# V5HVD8 Putative ventricular cardiac muscle cell development, Ixodes ricinus

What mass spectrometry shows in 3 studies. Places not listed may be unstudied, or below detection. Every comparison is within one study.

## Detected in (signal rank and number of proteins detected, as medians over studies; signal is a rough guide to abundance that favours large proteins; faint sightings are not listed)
midgut [#360 of 820 (3 studies, 230 to 460)]

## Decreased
midgut of Ixodes ricinus nymphs; fully fed vs unfed: 2.3× (n=3)
midgut of adult female Ixodes ricinus ticks; 3 days of feeding vs unfed: 4.2× (n=3)
midgut of adult female Ixodes ricinus ticks; 11 days after detachment vs unfed: 2.6× (n=3)